## RAB5C Ras-related protein Rab-5C in Salmo salar

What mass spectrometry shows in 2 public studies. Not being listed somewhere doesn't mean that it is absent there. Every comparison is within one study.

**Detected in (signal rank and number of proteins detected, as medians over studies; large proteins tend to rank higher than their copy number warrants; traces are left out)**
* skin mucus	no. 520 of 860 (1 study)
* telencephalon	no. 3600 of 9700 (1 study)
* optic tectum	no. 4000 of 9400 (1 study)
* medulla oblongata	no. 4000 of 9100 (1 study)
* cerebellum	no. 4100 of 9300 (1 study)
* pituitary gland	no. 5600 of 9400 (1 study)